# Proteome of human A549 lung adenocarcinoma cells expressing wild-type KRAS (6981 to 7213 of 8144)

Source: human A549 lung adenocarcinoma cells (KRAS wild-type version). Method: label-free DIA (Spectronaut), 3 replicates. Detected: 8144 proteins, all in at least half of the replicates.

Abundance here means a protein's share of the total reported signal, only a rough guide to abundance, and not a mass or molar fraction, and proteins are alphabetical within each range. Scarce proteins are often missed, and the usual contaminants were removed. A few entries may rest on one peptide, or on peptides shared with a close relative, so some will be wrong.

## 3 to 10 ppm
  ABTB3
  ADPRM
  AHR
  AKAP11
  ALKBH7
  AMDHD1
  AMMECR1L
  ANGEL1
  ANK3
  ANKIB1
  APEX2
  APPBP2
  ARHGEF26
  ATXN1L
  BCL2L2
  BDKRB2
  BMP2K
  BMPR1A
  BNIP3
  BRSK2
  C18orf21
  C2orf72
  C6orf47
  CAAP1
  CADM4
  CAMKMT
  CBLB
  CCDC138
  CCDC88C
  CDA
  CDC42SE2
  CDKN1A
  CENPB
  CENPS
  CEP76
  CHKB
  CHST9
  CLOCK
  CMTM4
  COP1
  COX18
  CP
  CRCP
  CRY2
  CTC1
  DALRD3
  DHRS13
  DPF1
  EEF2KMT
  ELAC1
  ELF1
  EMSY
  ENPP4
  EPHA7
  ESAM
  EVI5
  EXT1
  FA2H
  FAM118A
  FAM241A
  FAM76B
  FBRS
  FBXO28
  FGD1
  FGD6
  FGFR4
  FHL1
  FILIP1
  FRMD3
  FZR1
  GABARAP
  GATAD1
  GATC
  GBA2
  GEMIN8
  GINM1
  GLUD2
  GPN2
  GPRIN1
  GRPEL2
  GTSE1
  GYG2
  HEG1
  HELZ2
  HMG20B
  HOOK2
  HPDL
  HSPA12B
  ID3
  IFI27L2
  IFIT2
  IFNGR1
  IFT46
  ING1
  ISCA1
  ITFG2
  ITPRIPL2
  KANSL2
  KAT2B
  KCNJ16
  KCNMA1
  KDM1B
  KDM5D
  KIAA1143
  KIF7
  KRIT1
  LPAR1
  MAP1A
  MCAM
  MCOLN1
  MED6
  METTL8
  MEX3D
  MMP24OS
  MND1
  MTMR8
  NAV2
  NAXD
  NDEL1
  NDUFAF8
  NDUFC1
  NOL4L
  NOP10
  NR1H2
  NR2F6
  NSD2
  NSD3
  NTAQ1
  NTHL1
  NUAK2
  NUDT15
  NUS1
  OTUB2
  PATJ
  PCDH9
  PCED1B
  PCMTD2
  PDE3B
  PHACTR2
  PHPT1
  PIKFYVE
  PITPNC1
  PLEKHM2
  POC1A
  POLR1D
  POLR2J
  POMK
  PPHLN1
  PRKRIP1
  PTK7
  PTPN14
  PYCARD
  RAB15
  RAB39A
  RAD51
  RANGRF
  RASSF6
  RBM41
  RCAN3
  RIN2
  RNASEL
  RNF135
  RNF145
  RSBN1
  SAMD1
  SASS6
  SCD5
  SDC1
  SDHAF3
  SEMA4B
  SEPSECS
  SETMAR
  SGCE
  SIK2
  SKA2
  SLC12A6
  SLC25A26
  SLC25A29
  SLC29A2
  SLC35A3
  SLC35D1
  SMAP
  SMIM13
  SMIM7
  SMIM8
  SMPD2
  SNX30
  SPIRE1
  SPPL2B
  SPTBN4
  SRCAP
  SRD5A3
  SREK1IP1
  SSH1
  STN1
  STOML1
  STON2
  SYNPO
  TBC1D8
  TCEAL1
  TIMP1
  TINF2
  TLCD1
  TMCC1
  TMCO6
  TMEM175
  TMEM184A
  TMEM47
  TMEM67
  TNFAIP8L1
  TRMT12
  TSTD2
  TTF1
  UCK1
  UGCG
  USP54
  WBP2
  WIZ
  WWOX
  WWP2
  XPA
  ZBED5
  ZBTB10
  ZBTB33
  ZCCHC9
  ZDHHC3
  ZDHHC4
  ZFP36L2
  ZFY
  ZG16B
  ZNF592
  ZNF618
  ZZZ3